# TAF1B, TATA box-binding protein-associated factor RNA polymerase I subunit B in Homo sapiens [Q53T94]

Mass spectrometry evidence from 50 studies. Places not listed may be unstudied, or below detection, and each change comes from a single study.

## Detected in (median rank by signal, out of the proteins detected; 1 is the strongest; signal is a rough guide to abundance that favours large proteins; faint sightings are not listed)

  PSN1 cells	no. 1500 of 8900 (1 study)
  D283 Med cells	no. 3700 of 9600 (1 study)
  induced pluripotent stem cells	no. 4900 of 8700 (4 studies, 4700 to 5400)
  embryoid bodies	no. 5100 of 9500 (1 study)
  SUM159PT cells	no. 4300 of 6400 (1 study)
  OV231 cells	no. 4600 of 7200 (1 study)
  Jurkat cells	no. 4600 of 7100 (2 studies, 4300 to 4900)
  A375 cells	no. 5100 of 8500 (2 studies)
  U2OS cells	no. 5000 of 8000 (1 study)
  OVCAR-3 cells	no. 4800 of 7300 (1 study)
  KM12 cells	no. 4700 of 6700 (1 study)
  HMC3 cells	no. 5300 of 8200 (1 study)
  trophectoderm-like cells	no. 5500 of 8600 (1 study)
  HEK293 cells	no. 5500 of 8300 (2 studies, 5300 to 5600)
  BE(2)-C cells	no. 5200 of 7400 (1 study)
  A549 cells	no. 5600 of 8600 (2 studies, 4800 to 6500)
  HCT116 cells	no. 5700 of 8700 (2 studies, 5600 to 5800)
  T-REx-293 cells	no. 6100 of 8900 (1 study)
  1321N1 cells	no. 6900 of 11000 (1 study)
  iPSC-derived cardiomyocytes	no. 7000 of 11000 (1 study)
  Merkel cell carcinoma xenograft tumor (Homo sapiens with Mus musculus)	no. 7100 of 11000 (1 study)
  MDA-MB-468 cells	no. 7100 of 11000 (1 study)

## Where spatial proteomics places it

  nucleus	NCI-H1568 cells, NCI-H1975 cells, NCI-H2009 cells, NCI-H727 cells, Flp-In 293 cells, HEK293 cells
  high-density nucleosol, including ribosome	HCC827 cells, MCF7 cells, NCI-H322 cells, U251 cells

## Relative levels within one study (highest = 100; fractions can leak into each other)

  SUM149PT cells 100, BT-20 cells 83, MCF7 cells 71, T47D cells 67, down to HCC38 cells 45
  A3 cells 100, SEM cells 86, MOLT-14 cells 84, MOLT-16 cells 83, down to NALL-1 cells 42

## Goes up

  MG132 vs DMSO in cysteine-free medium, in human HEK293T cells: 2.2x (n=4)
  8 uM Bortezomib (4 h) vs untreated, proliferative cells, in human IMR90 lung fibroblasts: 2.2x (n=4)
  8 uM Bortezomib (4 h) vs untreated, senescent cells, in human IMR90 lung fibroblasts: 2.5x (n=4)
  iPSC 201B7 vs parental dermal fibroblasts, in human induced pluripotent stem cells 201B7 vs human dermal fibroblasts HDF1388 in culture: quantified only in iPSC (n=3)

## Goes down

  gemcitabine (20 nM, 24 h) vs untreated, in human A375 melanoma cells: 1.8x (n=3)
  gefitinib (48 h) vs untreated, both with control siRNA, in human A431 epidermoid carcinoma cells: 1.3x (n=3)
  BI03058451 (1 µM, 24 h) vs DMSO, in human HEK293 cells: 1.4x (n=3)
  cycloheximide (100 µg/ml, 24 h) vs DMSO, in human HEK293 cells: 1.5x (n=3)
  CC-885 (1 µM, 24 h) vs DMSO, in human HEK293 cells: 1.4x (n=3)
  10 µM DUBTAC A1 (48 h) vs DMSO, in human Huh7 cells: 2x (n=3)
  replicative senescent vs proliferative, in NP-40-insoluble fraction of human IMR90 lung fibroblasts: 1.8x (n=4)
  replicative senescent vs proliferative, both ATP-supplemented, in NP-40-insoluble fraction of human IMR90 lung fibroblasts: 1.8x (n=4)
  Inflachromene (5 days) vs untreated, in proliferative early-passage human IMR90 lung fibroblasts: 1.8x (n=3)
  serum starvation (0.01% FBS, 1 day) vs complete medium, in proliferative early-passage human IMR90 lung fibroblasts: 1.9x (n=3)
  induced hepatocytes vs iPSCs, both control, in induced hepatocytes differentiated from human iPSCs in culture vs human induced pluripotent stem cells: quantified only in iPSC control (n=5)
  day 2 vs day 0 of neuronal differentiation, in H9 human embryonic stem cells differentiating into induced neurons by NGN2 induction: 1.4x (n=2)
  day 4 vs day 0 of neuronal differentiation, in H9 human embryonic stem cells differentiating into induced neurons by NGN2 induction: 1.6x (n=2)
  day 6 vs day 0 of neuronal differentiation, in H9 human embryonic stem cells differentiating into induced neurons by NGN2 induction: 1.7x (n=2)
  day 8 vs day 0 of neuronal differentiation, in H9 human embryonic stem cells differentiating into induced neurons by NGN2 induction: 2.8x (n=2); this study has 2 more such comparisons
  day 7 of neuronal induction vs undifferentiated iPSCs, in human iPSC-derived cells carrying doxycycline-inducible NGN2, cultured feeder-free: 2.8x (n=3)
  day 14 of neuronal induction vs undifferentiated iPSCs, in human iPSC-derived cells carrying doxycycline-inducible NGN2, cultured feeder-free: 2.9x (n=3)
  day 17 of differentiation vs day 0, in human induced pluripotent stem cells differentiated into keratinocytes in culture: 4.3x (n=5)
  activation for 18 h vs unstimulated, in human Jurkat T cells: 1.6x (n=3)
  compound T (48 h) vs DMSO, in human LNCaP cells: 1.6x (n=3)
  palbociclib (7 days) vs DMSO, in serum-containing medium, in human MDA-MB-231 breast cancer cells: 1.9x (n=2)
  palbociclib (7 days) vs DMSO, serum-free medium for the last 24 h, in human MDA-MB-231 breast cancer cells: 1.8x (n=3)
  talazoparib (50 nM, 48 h) vs DMSO, in human MEL202 uveal melanoma cells with SF3B1 R625G mutation: 1.5x (n=3)
  RMC-7977 (24 h) vs DMSO, in human PANC-1 pancreatic cancer cells: 1.7x (n=3)
  RMC-7977 (168 h) vs DMSO, in human PANC-1 pancreatic cancer cells: 2x (n=3)
  5 uM brequinar (7 days) vs DMSO, in human PaTu-8902 pancreatic cancer cells: 1.3x (n=3)
  differentiation for 10 days vs undifferentiated, wild type, in human SH-SY5Y neuroblastoma cells: 1.9x (n=3)
  acidic pH 6.4 vs pH 7.4, both in hypoxia, in human SW1222 colorectal cancer cells: 1.8x (n=3)

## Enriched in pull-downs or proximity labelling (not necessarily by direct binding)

  AMANZI G RNA pull-down vs sense control RNA pull-down, in RNA pull-downs from nuclear extract of human cultured cells: 2x (n=3)

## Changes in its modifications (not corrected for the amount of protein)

  K440 acetylation (Q53T94): HDAC3 knockout with catalytically inactive HDAC3 vs wild type, in human HAP1 cells: 1.4x higher (n=3)